## gst-20 (Glutathione S-Transferase) in Caenorhabditis elegans

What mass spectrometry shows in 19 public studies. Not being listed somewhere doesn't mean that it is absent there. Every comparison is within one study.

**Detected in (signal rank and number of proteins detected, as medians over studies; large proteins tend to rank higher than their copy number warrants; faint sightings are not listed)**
- dauer larva  no. 290 of 3100 (1 study)
- larva  no. 580 of 3300 (1 study)
- whole body  no. 830 of 5100 (4 studies, 540 to 1300)
- young adult  no. 1100 of 4900 (3 studies, 550 to 2100)
- whole animal  no. 1600 of 5000 (3 studies, 840 to 2700)
- gonad  no. 1200 of 2700 (1 study)
- L4 larva  no. 1000 of 1700 (1 study)
- whole organism  no. 2500 of 4800 (4 studies, 2200 to 2700)

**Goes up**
- added Sip1 vs no added chaperone, in soluble fraction of lysate from non-synchronized hsp-17 deletion Caenorhabditis elegans heated at 37 °C: 1.9x (n=4)
- Pseudomonas aeruginosa PA14 infection vs E. coli OP50 in wild-type worms, in whole adult Caenorhabditis elegans wild-type N2 worms: 5x (n=5)
- Pseudomonas aeruginosa PA14 infection vs E. coli OP50 in npr-8 mutant worms, in whole adult Caenorhabditis elegans npr-8 mutant worms: 6.2x (n=5)

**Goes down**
- L3 larvae (exiting dauer) vs dauer larvae, in whole daf-2(e1370) mutant Caenorhabditis elegans larvae: 2.8x (n=3)

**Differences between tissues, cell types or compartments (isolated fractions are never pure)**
- gonad vs intestine, in Caenorhabditis elegans: 8.6x higher (n=3)